Putative phosphohydrolase (BT_2013), Bacteroides thetaiotaomicron

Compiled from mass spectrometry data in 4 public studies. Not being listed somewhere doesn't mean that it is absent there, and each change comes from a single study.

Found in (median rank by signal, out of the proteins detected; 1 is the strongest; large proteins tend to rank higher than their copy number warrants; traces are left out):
cultured cells; rank 1300 of 2000 (2 studies, 1200 to 1500)

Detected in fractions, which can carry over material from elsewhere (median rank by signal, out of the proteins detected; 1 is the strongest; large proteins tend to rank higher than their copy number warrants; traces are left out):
cultured cells, membranes; rank 360 of 3200 (1 study)

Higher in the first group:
BT1221 (G6PDH) deletion vs wild type — whole cells of Bacteroides thetaiotaomicron VPI-5482 — 1.6× (n=6)

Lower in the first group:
co-culture with Agathobacter rectalis vs mono-culture — Bacteroides thetaiotaomicron grown anaerobically in mGAM medium — 1.8× (n=4)